**N-terminal acetyltransferase A complex catalytic subunit ARD1, putative (PF3D7_1003300) in Plasmodium falciparum**

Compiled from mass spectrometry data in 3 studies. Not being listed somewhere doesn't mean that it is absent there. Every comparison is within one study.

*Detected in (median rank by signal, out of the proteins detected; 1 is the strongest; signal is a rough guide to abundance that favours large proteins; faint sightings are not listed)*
- cultured cells | rank 2100 of 3800 (2 studies, 1900 to 2200)
- asexual blood stage (Plasmodium falciparum with Homo sapiens) | rank 2800 of 5900 (1 study)
- gametocytes | rank 2700 of 4700 (1 study)